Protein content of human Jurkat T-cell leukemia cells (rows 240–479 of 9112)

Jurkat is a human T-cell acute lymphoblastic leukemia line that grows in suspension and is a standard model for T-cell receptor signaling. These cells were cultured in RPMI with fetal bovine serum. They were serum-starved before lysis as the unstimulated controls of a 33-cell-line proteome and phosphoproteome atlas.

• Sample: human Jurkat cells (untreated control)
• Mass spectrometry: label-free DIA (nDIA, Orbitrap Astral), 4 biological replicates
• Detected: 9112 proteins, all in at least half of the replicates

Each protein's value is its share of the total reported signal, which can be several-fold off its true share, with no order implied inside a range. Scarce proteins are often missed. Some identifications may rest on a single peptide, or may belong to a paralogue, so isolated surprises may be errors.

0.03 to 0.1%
• ABRACL
• ACAT2
• ACOT7
• ACP1
• ACTR2
• ADH5
• AHSA1
• AKR1B1
• ALYREF
• ANXA6
• APEX1
• APRT
• ARHGDIA
• ARPC1B
• ARPC4
• ARPC5
• ATP5F1C
• ATP5PD
• ATP5PO
• BANF1
• BOLA2
• BSG
• BZW2
• CALM1/CALM2/CALM3
• CALML3
• CAND1
• CAP1
• CAPRIN1
• CAPZB
• CBX3
• CCT6B
• CCT7
• CDC37
• CLTCL1
• CNDP2
• CORO1A
• COX5A
• COX5B
• CPSF6
• CSE1L
• CTBP2
• CTPS2
• CYCS
• DARS1
• DBI
• DDOST
• DDX1
• DDX17
• DDX21
• DDX39B
• DDX3X
• DHX15
• DSTN
• DUT
• EEF1E1
• EIF2S1
• EIF2S3
• EIF3B
• EIF3J
• EIF4G1
• EIF4H
• EIF5
• EIF6
• ELAVL1
• ERH
• ERP29
• EWSR1
• EZR
• FARSA
• FASN
• FAU
• FBL
• FEN1
• FKBP1A
• FKBP4
• FLNA
• FUBP1
• FUS
• G3BP1
• G3BP2
• GANAB
• GLO1
• GLOD4
• GLRX3
• GMPS
• GNB2
• GSTO1
• H2AC21
• H3-7
• HADH
• HADHB
• HDAC1
• HDGF
• HINT1
• HMGA1
• HMGB3
• HNRNPA0
• HNRNPAB
• HNRNPF
• HNRNPH3
• HNRNPR
• HSD17B10
• HSPH1
• IARS1
• IDH2
• ILF3
• IMPDH2
• IPO5
• JPT1
• KHDRBS1
• KHSRP
• KPNA2
• KPNB1
• LAP3
• LASP1
• LMNB1
• LRPPRC
• LRRC59
• LSM6
• MAGOHB
• MARS1
• MATR3
• MCM2
• MCM6
• MCM7
• MYBBP1A
• MYH10
• MYH14
• MYL9
• NACA
• NAMPT
• NAP1L4
• NME1
• NONO
• NPM3
• NUDT21
• OLA1
• P4HB
• PABPC4
• PABPN1
• PARP1
• PCNA
• PDIA6
• PHB1
• PHB2
• PKLR
• PNP
• PPP1CA
• PPP1R9A
• PRDX2
• PRKCSH
• PRMT1
• PSMA3
• PSMA6
• PSMB1
• PSMB2
• PSMC1
• PSME1
• PTBP1
• PYGM
• PYHIN1
• RAB11B
• RAB5A
• RAB7A
• RAC1
• RAD23A
• RALY
• RANBP1
• RAP1B
• RBBP4
• RBBP7
• RBM3
• RBMX
• RCC2
• RNH1
• RPL10
• RPL18A
• RPL23
• RPL28
• RPL3
• RPL32
• RPL39/RPL39P5
• RPN1
• RPN2
• RPS10P5
• RPS15
• RPS17
• RPS23
• RPS24
• RPS26
• RPS27
• RPS3A
• RPS5
• RSL1D1
• RTCB
• RUVBL1
• SARNP
• SARS1
• SERBP1
• SETSIP
• SF3B1
• SF3B2
• SF3B3
• SHMT2
• SLC25A3
• SND1
• SNRPA1
• SNRPD2
• SNRPN
• SNU13
• SPTBN2
• SRSF1
• SRSF2
• SRSF4
• SSRP1
• STRAP
• SUB1
• SUMO2
• SYNCRIP
• TAGLN2
• TBCA
• TFRC
• TMEM109
• TMX1
• TPT1
• TRIM28
• TSN
• TUBA3C/TUBA3D
• TUBB4A
• U2AF2
• U2SURP
• UBA1
• UBE2I
• UBQLN2
• UQCRC1
• UQCRC2
• USP14
• VAT1
• WDR1
• YWHAQ